# Cecal contents metabolites of mice colonized with a five-member defined gut bacterial community

Germ-free male Swiss Webster mice were gavaged with a defined community of five human gut bacteria (Bacteroides thetaiotaomicron, Collinsella aerofaciens, Eubacterium rectale, Parabacteroides distasonis and Edwardsiella tarda) and kept on standard chow for four weeks. Cecal contents were extracted in methanol and analysed by reversed-phase LC-MS in negative ion mode. Compounds were assigned by matching retention time and mass to a library of authentic standards built for microbiome-derived metabolites.

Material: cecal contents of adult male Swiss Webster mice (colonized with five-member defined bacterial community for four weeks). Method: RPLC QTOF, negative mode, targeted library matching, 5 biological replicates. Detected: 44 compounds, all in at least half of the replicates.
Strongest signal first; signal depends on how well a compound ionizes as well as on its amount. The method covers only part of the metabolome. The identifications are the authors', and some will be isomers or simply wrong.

  Linoleic acid
  Palmitic acid
  Pentadecanoic acid
  Taurocholic acid
  Glutamic acid
  Methyl beta-galactoside
  Arabinose
  Phenylalanine
  Proline
  Gulonic acid gamma-lactone
  N-Acetylmethionine
  Allo-isoleucine or Isoleucine
  Citric acid or Isocitric acid
  Aspartic acid
  Lactic acid
  Galactaric acid or Saccharic acid
  Galactitol or Mannitol
  4-Aminobutyric acid
  Pyroglutamic acid
  1,6-Anhydroglucose
  Hydroxyglutaric acid or Citramalic acid
  Hydroxyphenyllactic acid
  Methionine
  Taurine
  Indolelactic acid
  Tauroursodeoxycholic acid
  Pantothenic acid
  Fumaric acid or Maleic acid
  Taurochenodeoxycholic acid
  Glyceric acid
  Isethionic acid
  Malonic acid
  Ferulic acid
  4-Hydroxyphenylacetic acid or Mandelic acid
  N-Acetylglutamic acid
  6-Hydroxynicotinic acid
  Allothreonine or Homoserine
  N-Acetylalanine
  Nicotinic acid or Picolinic acid
  Methylmaleic acid or Itaconic acid
  Homovanillic acid sulfate
  Syringic acid
  3-Hydroxyisovaleric acid
  4-Methylvaleric acid

Free fatty acids, led by linoleic and palmitic acid, dominate the signal, partly because carboxylic acids ionize strongly in negative mode, so ranks reflect instrument response as well as abundance. Taurine-conjugated host bile acids (taurocholic, tauroursodeoxycholic and taurochenodeoxycholic acid) are detected, with taurocholic acid the most abundant of them. Several names are listed as pairs of isomers that the method cannot separate.